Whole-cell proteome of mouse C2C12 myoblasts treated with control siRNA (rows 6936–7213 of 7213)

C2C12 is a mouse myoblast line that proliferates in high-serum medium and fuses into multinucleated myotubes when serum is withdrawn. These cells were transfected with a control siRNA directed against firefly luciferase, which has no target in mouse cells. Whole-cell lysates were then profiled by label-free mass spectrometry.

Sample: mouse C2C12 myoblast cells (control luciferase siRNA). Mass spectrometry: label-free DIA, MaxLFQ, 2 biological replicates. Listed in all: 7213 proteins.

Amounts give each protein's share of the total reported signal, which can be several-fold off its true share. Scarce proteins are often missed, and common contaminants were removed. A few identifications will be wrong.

rank,gene,accession,description,amount (ppm),seen in
6936,Mark4,Q8CIP4,MAP/microtubule affinity-regulating kinase 4,4.7,2/2
6937,Rad51ap1,Q8C551,RAD51-associated protein 1,4.7,1/2
6938,Rest,Q8VIG1,RE1-silencing transcription factor,4.7,2/2
6939,Lacc1,Q8BZT9,Purine nucleoside phosphorylase LACC1,4.7,1/2
6940,Shroom1,Q5SX79,Protein Shroom1,4.7,2/2
6941,Mid1ip1,Q9CQ20,Mid1-interacting protein 1,4.7,2/2
6942,Arhgap11a,Q80Y19,Rho GTPase-activating protein 11A,4.7,2/2
6943,Evc2,Q8K1G2,Limbin,4.7,2/2
6944,Per1,O35973,Period circadian protein homolog 1,4.7,2/2
6945,Ankrd49,Q8VE42,Ankyrin repeat domain-containing protein 49,4.6,2/2
6946,Tepsin,Q3U3N6,AP-4 complex accessory subunit Tepsin,4.6,2/2
6947,Usp42,B2RQC2,Ubiquitin carboxyl-terminal hydrolase 42,4.6,2/2
6948,Flywch1,Q8CI03,FLYWCH-type zinc finger-containing protein 1,4.6,2/2
6949,Slc30a4,O35149,Probable proton-coupled zinc antiporter SLC30A4,4.6,2/2
6950,Arhgap32,Q811P8,Rho GTPase-activating protein 32,4.6,2/2
6951,Ino80c,Q8BHA0,INO80 complex subunit C,4.6,2/2
6952,Phf8,Q80TJ7,Histone lysine demethylase PHF8,4.6,2/2
6953,Nudt15,Q8BG93,Nucleotide triphosphate diphosphatase NUDT15,4.5,2/2
6954,Irs2,P81122,Insulin receptor substrate 2,4.5,2/2
6955,Snrnp35,Q9D384,U11/U12 small nuclear ribonucleoprotein 35 kDa protein,4.5,2/2
6956,Fbxo5,Q7TSG3,F-box only protein 5,4.5,2/2
6957,Yars,A2A7S7,Tyrosine--tRNA ligase,4.5,2/2
6958,Tubgcp5,Q8BKN5,Gamma-tubulin complex component 5,4.5,2/2
6959,Mthfd2l,D3YZG8,"Bifunctional methylenetetrahydrofolate dehydrogenase/cyclohydrolase 2, mitochondrial",4.5,2/2
6960,Cenpu,Q8C4M7,Centromere protein U,4.5,2/2
6961,Vangl2,Q91ZD4,Vang-like protein 2,4.5,2/2
6962,Azi2,Q9QYP6,5-azacytidine-induced protein 2,4.5,2/2
6963,Mtg2,A2AFK4,Mitochondrial ribosome-associated GTPase 2,4.5,2/2
6964,Vdr,P48281,Vitamin D3 receptor,4.5,2/2
6965,Zfp169,E9Q3R6,Zinc finger protein 169,4.5,2/2
6966,Zbtb21,E9Q3R9,Zinc finger and BTB domain-containing 21,4.4,2/2
6967,Znf568,E9PYI1,Zinc finger protein 568,4.4,2/2
6968,Thbs3,Q05895,Thrombospondin-3,4.4,2/2
6969,Ddx11,Q6AXC6,ATP-dependent DNA helicase DDX11,4.4,2/2
6970,Cdc42ep3,Q9CQC5,Cdc42 effector protein 3,4.4,2/2
6971,Otub2,Q9CQX0,Ubiquitin thioesterase OTUB2,4.4,2/2
6972,Sall2,Q9QX96,Sal-like protein 2,4.4,2/2
6973,P3h3,Q8CG70,Prolyl 3-hydroxylase 3,4.4,1/2
6974,Rfxap,Q8VCG9,Regulatory factor X-associated protein,4.4,2/2
6975,Creb3l1,Q9Z125,Cyclic AMP-responsive element-binding protein 3-like protein 1,4.4,2/2
6976,Casp8ap2,Q9WUF3,CASP8-associated protein 2,4.4,1/2
6977,Stk11ip,Q3TAA7,Serine/threonine-protein kinase 11-interacting protein,4.4,2/2
6978,Simc1,E9Q6E9,SUMO-interacting motif-containing protein 1,4.4,2/2
6979,Slx4,Q6P1D7,Structure-specific endonuclease subunit SLX4,4.3,2/2
6980,Znf335,A2A5K6,Zinc finger protein 335,4.3,2/2
6981,Arrdc1,Q99KN1,Arrestin domain-containing protein 1,4.3,1/2
6982,Natd1,Q9DBW3,Protein NATD1,4.3,1/2
6983,Dsp,E9Q557,Desmoplakin,4.3,1/2
6984,Dock4,P59764,Dedicator of cytokinesis protein 4,4.3,2/2
6985,Ttc7b,E9Q6P5,Tetratricopeptide repeat protein 7B,4.3,2/2
6986,Cep43,Q66JX5,Centrosomal protein 43,4.3,1/2
6987,Adgrg6,Q6F3F9,Adhesion G-protein coupled receptor G6,4.3,2/2
6988,Ubqln4,Q99NB8,Ubiquilin-4,4.2,1/2
6989,Foxn3,Q499D0,Forkhead box protein N3,4.2,2/2
6990,Synpo2l,Q8BWB1,Synaptopodin 2-like protein,4.2,2/2
6991,Znf513,Q6PD29,Zinc finger protein 513,4.2,2/2
6992,Fuom,Q8R2K1,Fucose mutarotase,4.2,2/2
6993,Rnf145,Q5SWK7,RING finger protein 145,4.2,1/2
6994,Zfp9,Q8BIS1,Zinc finger protein 9,4.2,2/2
6995,Ly96,Q9JHF9,Lymphocyte antigen 96,4.1,2/2
6996,Zfp407,G3UVV3,Zinc finger protein 407,4.1,2/2
6997,Rdh5,O55240,Retinol dehydrogenase 5,4.1,1/2
6998,Cdc42ep2,Q8JZX9,Cdc42 effector protein 2,4.1,2/2
6999,Zbtb40,Q6PCS8,Zinc finger and BTB domain-containing 40,4.1,2/2
7000,Shprh,Q7TPQ3,E3 ubiquitin-protein ligase SHPRH,4.1,2/2
7001,Recql4,Q75NR7,ATP-dependent DNA helicase Q4,4.1,2/2
7002,Chchd1,Q9CQA6,Small ribosomal subunit protein mS37,4.1,2/2
7003,Rad54b,Q6PFE3,DNA repair and recombination protein RAD54B,4,1/2
7004,Spc24,Q9D083,Kinetochore protein Spc24,4,2/2
7005,Rnf34,Q99KR6,E3 ubiquitin-protein ligase RNF34,4,2/2
7006,Ulbp1,D2CKI9,UL16-binding protein 1,4,2/2
7007,Zfp217,Q3U0X6,Zinc finger protein 217,4,2/2
7008,Erfe,Q6PGN1,Erythroferrone,4,2/2
7009,Angpt1,O08538,Angiopoietin-1,4,1/2
7010,Jph1,Q9ET80,Junctophilin-1,4,1/2
7011,Ice2,Q3UZ18,Little elongation complex subunit 2,3.9,1/2
7012,Cdt1,Q8R4E9,DNA replication factor Cdt1,3.9,2/2
7013,Pimreg,Q8BFY7,Protein PIMREG,3.9,2/2
7014,Cdca5,Q9CPY3,Sororin,3.9,2/2
7015,Nphp4,P59240,Nephrocystin-4,3.9,2/2
7016,Egr3,P43300,Early growth response protein 3,3.9,2/2
7017,Dagla,Q6WQJ1,Diacylglycerol lipase-alpha,3.9,1/2
7018,Zbtb41,Q811F1,Zinc finger and BTB domain-containing protein 41,3.9,2/2
7019,Ankrd13b,Q5F259,Ankyrin repeat domain-containing protein 13B,3.9,2/2
7020,Znf629,Q6A085,Zinc finger protein 629,3.9,2/2
7021,Pop5,Q9DB28,Ribonuclease P/MRP protein subunit POP5,3.9,1/2
7022,Plscr4,P58196,Phospholipid scramblase 4,3.9,1/2
7023,Vasn,Q9CZT5,Vasorin,3.9,2/2
7024,Niban1,Q3UW53,Protein Niban 1,3.8,2/2
7025,Topors,Q80Z37,E3 ubiquitin-protein ligase Topors,3.8,2/2
7026,Adgrl3,Q80TS3,Adhesion G protein-coupled receptor L3,3.8,1/2
7027,Cdin1,Q3U4G0,CDAN1-interacting nuclease 1,3.8,2/2
7028,Cenatac,Q4VA36,Centrosomal AT-AC splicing factor,3.8,1/2
7029,Trak1,Q6PD31,Trafficking kinesin-binding protein 1,3.8,2/2
7030,Fzd2,Q9JIP6,Frizzled-2,3.8,1/2
7031,Serac1,Q3U213,Protein SERAC1,3.8,1/2
7032,Sinhcaf,Q8C8M1,SIN3-HDAC complex-associated factor,3.8,2/2
7033,Rybp,Q8CCI5,RING1 and YY1-binding protein,3.7,2/2
7034,Cenpo,Q8K015,Centromere protein O,3.7,1/2
7035,Zfp799,J3QMI2,Zinc finger protein 799,3.7,2/2
7036,Taf3,Q5HZG4,Transcription initiation factor TFIID subunit 3,3.7,1/2
7037,Snrnp48,Q9D361,U11/U12 small nuclear ribonucleoprotein 48 kDa protein,3.7,2/2
7038,Zfp7,Q3TFZ4,Zinc finger protein 7,3.7,1/2
7039,Ids,Q08890,Iduronate 2-sulfatase,3.7,1/2
7040,Mllt10,O54826,Protein AF-10,3.7,2/2
7041,Kmt5b,Q3U8K7,Histone-lysine N-methyltransferase KMT5B,3.7,2/2
7042,Cd80,Q00609,T-lymphocyte activation antigen CD80,3.7,1/2
7043,Tead4,Q62296,Transcriptional enhancer factor TEF-3,3.6,1/2
7044,Ebf3,O08791,Transcription factor COE3,3.6,1/2
7045,Cby1,Q9D1C2,Protein chibby homolog 1,3.6,2/2
7046,Plxna3,P70208,Plexin-A3,3.6,2/2
7047,Zcchc17,Q9ESX4,Zinc finger CCHC domain-containing protein 17,3.6,1/2
7048,Tbrg1,Q3UB74,Transforming growth factor beta regulator 1,3.6,1/2
7049,Rxylt1,Q8VDX6,Ribitol-5-phosphate xylosyltransferase 1,3.6,2/2
7050,Crppa,Q5RJG7,D-ribitol-5-phosphate cytidylyltransferase,3.6,2/2
7051,Prkg2,Q61410,cGMP-dependent protein kinase 2,3.6,1/2
7052,Zfp646,Q6NV66,Zinc finger protein 646,3.6,2/2
7053,Fbxw11,Q5SRY7,F-box/WD repeat-containing protein 11,3.6,1/2
7054,Pex2,P55098,Peroxisome biogenesis factor 2,3.5,1/2
7055,Selenoi,Q80TA1,Ethanolaminephosphotransferase 1,3.5,1/2
7056,Fancg,Q9EQR6,Fanconi anemia group G protein homolog,3.5,2/2
7057,Gng12,Q9DAS9,Guanine nucleotide-binding protein G(I)/G(S)/G(O) subunit gamma-12,3.5,2/2
7058,Micall1,Q8BGT6,MICAL-like protein 1,3.5,2/2
7059,Zbtb4,Q5F293,Zinc finger and BTB domain-containing protein 4,3.5,1/2
7060,Heca,Q3V1N5,"Hdc homolog, cell cycle regulator",3.5,1/2
7061,Adat1,Q9JHI2,tRNA-specific adenosine deaminase 1,3.5,1/2
7062,Zmat3,O54836,Zinc finger matrin-type protein 3,3.5,2/2
7063,Spred1,Q924S8,"Sprouty-related, EVH1 domain-containing protein 1",3.5,2/2
7064,Tbc1d19,Q8VDV7,"TBC1 domain family, member 19",3.5,2/2
7065,Mus81,Q91ZJ0,Structure-specific endonuclease subunit MUS81,3.5,1/2
7066,Meis2,P97367,Homeobox protein Meis2,3.4,2/2
7067,Dnajb5,O89114,DnaJ homolog subfamily B member 5,3.4,2/2
7068,Sass6,Q80UK7,Spindle assembly abnormal protein 6 homolog,3.4,2/2
7069,Znf768,Q8R0T2,Zinc finger protein 768,3.4,1/2
7070,Rps6ka1,P18653,Ribosomal protein S6 kinase alpha-1,3.4,2/2
7071,Tmprss11b,Q14C59,Transmembrane protease serine 11B-like protein,3.4,1/2
7072,Slx4ip,Q9D7Y9,Protein SLX4IP,3.4,2/2
7073,Klhl5,E9Q1L2,Kelch-like 5,3.4,2/2
7074,Brms1,Q99N20,Breast cancer metastasis-suppressor 1 homolog,3.4,1/2
7075,Polr2i,P60898,DNA-directed RNA polymerase II subunit RPB9,3.3,2/2
7076,Zkscan8,Q8BSL0,Zinc finger with KRAB and SCAN domains 8,3.3,1/2
7077,Taf11,Q99JX1,Transcription initiation factor TFIID subunit 11,3.3,1/2
7078,Enc1,O35709,Ectoderm-neural cortex protein 1,3.3,2/2
7079,Dcp2,Q9CYC6,m7GpppN-mRNA hydrolase,3.3,2/2
7080,Pcgf6,Q99NA9,Polycomb group RING finger protein 6,3.3,2/2
7081,Tbc1d32,Q3URV1,Protein broad-minded,3.3,1/2
7082,Accs,A2AIG8,1-aminocyclopropane-1-carboxylate synthase-like protein 1,3.3,2/2
7083,Prdm15,E9Q8T2,PR domain zinc finger protein 15,3.3,1/2
7084,Slc27a3,O88561,Long-chain fatty acid transport protein 3,3.3,1/2
7085,Dnmt3a,O88508,DNA (cytosine-5)-methyltransferase 3A,3.2,2/2
7086,Zbtb17,Q60821,Zinc finger and BTB domain-containing protein 17,3.2,2/2
7087,Adamtsl3,G3UXC7,ADAMTS-like 3,3.2,1/2
7088,Msl2,Q69ZF8,E3 ubiquitin-protein ligase MSL2,3.2,1/2
7089,Setd1b,Q8CFT2,Histone-lysine N-methyltransferase SETD1B,3.2,2/2
7090,Col6a2,Q02788,Collagen alpha-2(VI) chain,3.2,1/2
7091,Slc5a6,Q5U4D8,Sodium-dependent multivitamin transporter,3.2,2/2
7092,Ell2,Q3UKU1,RNA polymerase II elongation factor ELL2,3.2,2/2
7093,Micu3,Q9CTY5,"Calcium uptake protein 3, mitochondrial",3.2,2/2
7094,Mbtd1,Q6P5G3,MBT domain-containing protein 1,3.1,1/2
7095,Rbp1,Q00915,Retinol-binding protein 1,3.1,1/2
7096,Bahd1,Q497V6,Bromo adjacent homology domain-containing 1 protein,3.1,1/2
7097,Peli2,Q8BST6,E3 ubiquitin-protein ligase pellino homolog 2,3.1,2/2
7098,Rfx7,F8VPJ6,DNA-binding protein RFX7,3.1,2/2
7099,Ints6l,Q8BND4,Integrator complex subunit 6-like,3.1,1/2
7100,Camk1d,Q8BW96,Calcium/calmodulin-dependent protein kinase type 1D,3.1,2/2
7101,Depdc5,P61460,GATOR1 complex protein DEPDC5,3,2/2
7102,Odf2,A3KGV1,Outer dense fiber protein 2,3,2/2
7103,Cnep1r1,Q3UJ81,Nuclear envelope phosphatase-regulatory subunit 1,3,1/2
7104,Gfra1,P97785,GDNF family receptor alpha-1,3,1/2
7105,Chrna1,P04756,Acetylcholine receptor subunit alpha,3,2/2
7106,Ticrr,Q8BQ33,Treslin,2.9,1/2
7107,Chml,Q9QZD5,Rab proteins geranylgeranyltransferase component A 2,2.9,1/2
7108,Neurl2,Q9D0S4,Neuralized-like protein 2,2.9,2/2
7109,Man1a1,P45700,"Mannosyl-oligosaccharide 1,2-alpha-mannosidase IA",2.9,2/2
7110,Unkl,Q5FWH2,Putative E3 ubiquitin-protein ligase UNKL,2.9,1/2
7111,Fbxl7,Q5BJ29,F-box/LRR-repeat protein 7,2.9,2/2
7112,Zbtb14,Q08376,Zinc finger and BTB domain-containing protein 14,2.9,2/2
7113,Q5EBG8,Q5EBG8,Uncharacterized protein C1orf50 homolog,2.9,2/2
7114,Phf20,Q8BLG0,PHD finger protein 20,2.9,2/2
7115,Rcbtb2,Q99LJ7,RCC1 and BTB domain-containing protein 2,2.8,1/2
7116,Plk4,Q64702,Serine/threonine-protein kinase PLK4,2.8,2/2
7117,Hoxa11,P31311,Homeobox protein Hox-A11,2.8,1/2
7118,Pja1,O55176,E3 ubiquitin-protein ligase Praja-1,2.8,2/2
7119,Slc6a8,Q8VBW1,Sodium- and chloride-dependent creatine transporter 1,2.8,1/2
7120,Nudt22,Q9DD16,Uridine diphosphate glucose pyrophosphatase NUDT22,2.8,1/2
7121,Prkg1,P0C605,cGMP-dependent protein kinase 1,2.8,1/2
7122,Tube1,Q9D6T1,Tubulin epsilon chain,2.8,1/2
7123,Sox4,Q06831,Transcription factor SOX-4,2.8,1/2
7124,Tceanc2,Q8R2M0,Transcription elongation factor A N-terminal and central domain-containing protein 2,2.8,1/2
7125,Fbxw17,Q8CFE8,F-box and WD-40 domain protein 17,2.7,1/2
7126,Pigx,Q99LV7,"GPI alpha-1,4-mannosyltransferase I, stabilizing subunit",2.7,1/2
7127,Cthrc1,Q9D1D6,Collagen triple helix repeat-containing protein 1,2.7,1/2
7128,Ttc9,Q3V038,Tetratricopeptide repeat protein 9A,2.7,1/2
7129,Msantd4,Q91YU3,Myb/SANT-like DNA-binding domain-containing protein 4,2.7,1/2
7130,Zfp90,Q61967,Zinc finger protein 90,2.6,1/2
7131,Thap4,Q6P3Z3,Peroxynitrite isomerase THAP4,2.6,2/2
7132,Gnai1,B2RSH2,Guanine nucleotide-binding protein G(i) subunit alpha-1,2.6,2/2
7133,Ttc9c,Q810A3,Tetratricopeptide repeat protein 9C,2.6,2/2
7134,Sema3e,P70275,Semaphorin-3E,2.5,2/2
7135,Taf1c,Q6PDZ2,TATA box-binding protein-associated factor RNA polymerase I subunit C,2.5,2/2
7136,Zfp869,Q9DC47,Zinc finger protein 869,2.5,1/2
7137,Kmt2e,Q3UG20,Inactive histone-lysine N-methyltransferase 2E,2.5,2/2
7138,Rnf146,Q9CZW6,E3 ubiquitin-protein ligase RNF146,2.5,1/2
7139,Lmbrd2,Q8C561,G-protein coupled receptor-associated protein LMBRD2,2.5,1/2
7140,Adam15,O88839,Disintegrin and metalloproteinase domain-containing protein 15,2.5,2/2
7141,Cramp1,Q6PG95,Protein cramped-like,2.5,1/2
7142,Acy3,Q91XE4,N-acyl-aromatic-L-amino acid amidohydrolase (carboxylate-forming),2.5,1/2
7143,Mex3a,G3UYU0,Mex3 RNA-binding family member A,2.4,2/2
7144,Znf276,Q8CE64,Zinc finger protein 276,2.4,2/2
7145,Mafk,Q61827,Transcription factor MafK,2.4,1/2
7146,Tnfrsf23,Q9ER63,Tumor necrosis factor receptor superfamily member 23,2.4,1/2
7147,Fut10,Q5F2L2,GDP-fucose protein O-fucosyltransferase 3,2.4,2/2
7148,Rnf115,Q9D0C1,E3 ubiquitin-protein ligase RNF115,2.4,1/2
7149,Thap7,Q8VCZ3,THAP domain-containing protein 7,2.3,1/2
7150,Thbs2,Q03350,Thrombospondin-2,2.3,1/2
7151,Fgd6,Q69ZL1,"FYVE, RhoGEF and PH domain-containing protein 6",2.3,2/2
7152,Zfp960,E9PZP6,Zinc finger protein 97,2.3,2/2
7153,Xirp1,A0A571BDS0,Xin actin-binding repeat-containing protein 1,2.2,2/2
7154,Noct,O35710,Nocturnin,2.2,1/2
7155,Nr2f6,P43136,Nuclear receptor subfamily 2 group F member 6,2.2,1/2
7156,Tfap4,Q9JIZ5,Activator protein 4,2.2,2/2
7157,Fance,B8JJD3,"Fanconi anemia, complementation group E",2.2,1/2
7158,Bub1,O08901,Mitotic checkpoint serine/threonine-protein kinase BUB1,2.2,2/2
7159,Zranb3,Q6NZP1,DNA annealing helicase and endonuclease ZRANB3,2.1,2/2
7160,Taf1b,P97358,TATA box-binding protein-associated factor RNA polymerase I subunit B,2.1,1/2
7161,Supt3,Q8BVY4,"SPT3, SAGA and STAGA complex component",2.1,2/2
7162,Sap30l,Q5SQF8,Histone deacetylase complex subunit SAP30L,2.1,1/2
7163,Cntrl,A2AL36,Centriolin,2.1,2/2
7164,Chst12,Q99LL3,Carbohydrate sulfotransferase 12,2.1,1/2
7165,Nop10,Q9CQS2,H/ACA ribonucleoprotein complex subunit 3,2.1,1/2
7166,Lix1l,Q8BQ89,LIX1-like protein,2.1,2/2
7167,Zkscan1,Q8BGS3,Zinc finger protein with KRAB and SCAN domains 1,2.1,1/2
7168,Kmt5a,Q2YDW7,N-lysine methyltransferase KMT5A,2,2/2
7169,Kdelr1,Q99JH8,ER lumen protein-retaining receptor 1,2,1/2
7170,Acp3,Q8CE08,Prostatic acid phosphatase,2,2/2
7171,Pwwp2b,E9Q9M8,PWWP domain-containing protein 2B,2,1/2
7172,Tspyl1,O88852,Testis-specific Y-encoded-like protein 1,2,1/2
7173,Ric1,Q69ZJ7,Guanine nucleotide exchange factor subunit RIC1,2,1/2
7174,Hbp1,Q8R316,HMG box-containing protein 1,1.9,1/2
7175,Ankrd12,G5E893,Ankyrin repeat domain 12,1.9,1/2
7176,Esco1,Q69Z69,N-acetyltransferase ESCO1,1.9,1/2
7177,Pla2g6,P97819,85/88 kDa calcium-independent phospholipase A2,1.9,1/2
7178,Scnm1,Q8K136,Sodium channel modifier 1,1.9,1/2
7179,Csnk1g2,Q8BVP5,Casein kinase I isoform gamma-2,1.9,1/2
7180,Kat6b,Q8BRB7,Histone acetyltransferase KAT6B,1.8,1/2
7181,Wipf1,Q8K1I7,WAS/WASL-interacting protein family member 1,1.8,1/2
7182,Talpid3,E9PV87,Protein TALPID3,1.8,1/2
7183,Mgam,A0A571BF69,Maltase-glucoamylase,1.8,1/2
7184,Rtel1,Q0VGM9,Regulator of telomere elongation helicase 1,1.8,1/2
7185,Tcf4,Q60722,Transcription factor 4,1.8,1/2
7186,Zbtb9,Q8CDC7,Zinc finger and BTB domain-containing protein 9,1.7,1/2
7187,Msl3,Q9WVG9,MSL complex subunit 3,1.6,1/2
7188,Tnfrsf1a,P25118,Tumor necrosis factor receptor superfamily member 1A,1.6,1/2
7189,Ing1,Q9QXV3,Inhibitor of growth protein 1,1.6,2/2
7190,Hoxc13,P50207,Homeobox protein Hox-C13,1.5,1/2
7191,Ccdc77,Q9CZH8,Coiled-coil domain-containing protein 77,1.5,1/2
7192,Fam104a,A2A6P4,"Family with sequence similarity 104, member A",1.5,1/2
7193,Slc39a1,Q9QZ03,Zinc transporter ZIP1,1.4,1/2
7194,Zfp334,A2A4U6,Zinc finger protein 334,1.4,1/2
7195,Rgs19,Q9CX84,Regulator of G-protein signaling 19,1.4,1/2
7196,Paqr4,Q9JJE4,Progestin and adipoQ receptor family member 4,1.4,1/2
7197,Cep162,Q6ZQ06,Centrosomal protein of 162 kDa,1.4,1/2
7198,Chtf8,P0CG15,Chromosome transmission fidelity protein 8 homolog,1.3,1/2
7199,Kif18a,Q91WD7,Kinesin-like protein KIF18A,1.2,1/2
7200,Zfand5,O88878,AN1-type zinc finger protein 5,1.2,1/2
7201,Rangrf,Q9JIB0,Ran guanine nucleotide release factor,1.2,1/2
7202,Lage3,Q9CR70,EKC/KEOPS complex subunit Lage3,1.2,1/2
7203,Polr1h,Q791N7,DNA-directed RNA polymerase I subunit RPA12,1.1,1/2
7204,Gap43,P06837,Neuromodulin,1,1/2
7205,Zik1,Q80YP6,Zinc finger protein interacting with ribonucleoprotein K,0.95,1/2
7206,Sipa1l2,Q80TE4,Signal-induced proliferation-associated 1-like protein 2,0.91,1/2
7207,Brca2,P97929,Breast cancer type 2 susceptibility protein homolog,0.85,1/2
7208,Zfp60,P16374,Zinc finger protein 60,0.82,1/2
7209,Zfp57,Q8C6P8,Zinc finger protein 57,0.82,1/2
7210,Vgll4,Q80V24,Transcription cofactor vestigial-like protein 4,0.81,1/2
7211,Zfyve27,Q3TXX3,Protrudin,0.74,1/2
7212,Zfp866,Q6PGD2,Zinc finger protein 866,0.73,1/2
7213,Lipe,P54310,Hormone-sensitive lipase,0.6,1/2